Rab38 (Ras-related protein Rab-38), Mus musculus

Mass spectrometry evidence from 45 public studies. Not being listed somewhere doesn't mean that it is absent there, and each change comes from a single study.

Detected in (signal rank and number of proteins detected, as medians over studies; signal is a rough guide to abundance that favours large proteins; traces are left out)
nucleus pulposus	no. 140 of 4300 (1 study)
cancer-associated fibroblasts	no. 360 of 5500 (1 study)
mast cells	no. 1100 of 6600 (1 study)
metaphase II oocytes	no. 670 of 1600 (1 study)
MII oocytes	no. 1200 of 5200 (3 studies, 1000 to 1700)
2-cell embryo	no. 720 of 1500 (1 study)
1-cell embryo	no. 750 of 1500 (1 study)
germinal vesicle oocytes	no. 1200 of 3800 (2 studies, 750 to 1700)
B16 cells	no. 1600 of 5600 (1 study)
late 1-cell embryo	no. 1600 of 5200 (2 studies, 1100 to 2100)
late 2-cell embryo	no. 1600 of 5200 (2 studies, 1100 to 2100)
B16-F10 cells	no. 2000 of 7400 (1 study)
lung tumor	no. 1700 of 5500 (1 study)
oocytes	no. 1400 of 2800 (4 studies, 1100 to 1500)
4-cell embryo	no. 1500 of 3300 (2 studies, 910 to 2100)
full-grown oocytes	no. 1700 of 3400 (1 study)
Ba/F3 cells	no. 2200 of 4900 (1 study)
paw skin	no. 2600 of 6900 (2 studies, 2500 to 2800)
oocytes and preimplantation embryos	no. 1800 of 2600 (1 study)
osteoclasts	no. 2400 of 3500 (1 study)
preMegE bone marrow progenitors	no. 2900 of 4200 (1 study)
lung	no. 3600 of 6400 (2 studies, 2400 to 4800)
splenic red pulp macrophages	no. 3700 of 6400 (1 study)
CD8+ T cells	no. 4100 of 7700 (1 study)
pancreatic cancer organoids	no. 3400 of 5100 (1 study)
brain endothelial cells	no. 4100 of 7200 (1 study)
spleen	no. 4500 of 8400 (4 studies, 1700 to 5500)
embryonic fibroblasts	no. 4100 of 6400 (1 study)
blood progenitor cells	no. 4800 of 8300 (1 study)
visceral adipose tissue	no. 4900 of 8700 (1 study)
subcutaneous adipose tissue	no. 5000 of 8700 (1 study)
bone marrow	no. 4700 of 7600 (2 studies, 3800 to 5600)
stomach	no. 4800 of 7700 (2 studies, 4400 to 5300)

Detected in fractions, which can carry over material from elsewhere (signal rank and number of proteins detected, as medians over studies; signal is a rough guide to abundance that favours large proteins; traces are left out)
B16-F1 cells, extracellular vesicles	no. 85 of 1500 (1 study)
B16-F1R2 cells, extracellular vesicles	no. 100 of 1500 (1 study)
B16-F10 cells, extracellular vesicles	no. 99 of 1400 (2 studies, 90 to 110)
B16-F10 cells, protein aggregates	no. 400 of 1400 (1 study)

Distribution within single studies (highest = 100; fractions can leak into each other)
MII oocytes 100, late 1-cell embryo 84, late 2-cell embryo 79, 4-cell embryo 73, down to blastocyst 13
paw skin 100

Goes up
quizartinib (24 h) vs untreated, in mouse Ba/F3 cells expressing FLT3-ITD with the insertion in the juxtamembrane domain: 1.8x (n=4)
adenine-induced chronic kidney disease vs control diet, both vehicle-treated, in tibial cortical bone of adult male C57BL/6JCrl mice with bone marrow removed: 1.8x (n=5)
32 °C vs 37 °C, both in 350 mOsm/l medium, in quiescent primary lung fibroblasts from mice, grown to confluence in culture: 1.7x (n=2)
postnatal day 5 vs day 2, in oocytes isolated from mouse ovaries: quantified only in P5 (n=6)
postnatal day 10 vs day 5, in oocytes isolated from mouse ovaries: 1.6x (n=6)
postnatal day 15 vs day 10, in oocytes isolated from mouse ovaries: 2.4x (n=6)
postnatal day 21 vs day 15, in oocytes isolated from mouse ovaries: 1.7x (n=6)
spared nerve injury vs sham surgery, 14 days after, in sciatic nerve of 4-week-old female mice: quantified only in female 4w SNI d14 (n=5)

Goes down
8-cell embryo vs 4-cell embryo, in mouse oocytes and preimplantation embryos: 1.5x (n=3)
blastocyst vs full-grown oocyte, in blastocysts from C57BL/6J female x PWK/PhJ male mice, cultured in vitro from 8-cell embryos vs full-grown oocytes of C57BL/6J female mice: quantified only in Full-grown oocyte (n=2)
GATA-2 -77 enhancer mutant vs wild type, in FACS-sorted blood progenitor cells from mice: 1.9x (n=3)
DSS colitis day 80 vs healthy, in decellularized extracellular matrix of colon from mice: 2x (n=5)
24 h of epiblast-like cell induction vs untreated, in mouse embryonic stem cells (E14TG2a) differentiated towards epiblast-like cells: 1.9x (n=4)
48 h of epiblast-like cell induction vs untreated, in mouse embryonic stem cells (E14TG2a) differentiated towards epiblast-like cells: 2.4x (n=4)
Slc6a6 (TauT) knockout vs wild type, in Lin-negative leukemia stem cells sorted from spleens of leukemic mice: 2.1x (n=5)
450 mOsm/l medium vs 350 mOsm/l control, both at 37 °C, in quiescent primary lung fibroblasts from mice, grown to confluence in culture: 1.5x (n=2)
Ndufs4 knockout vs non-targeting control, in allograft tumors of mouse melanoma cells grown in C57BL/6 mice: 1.4x (n=4)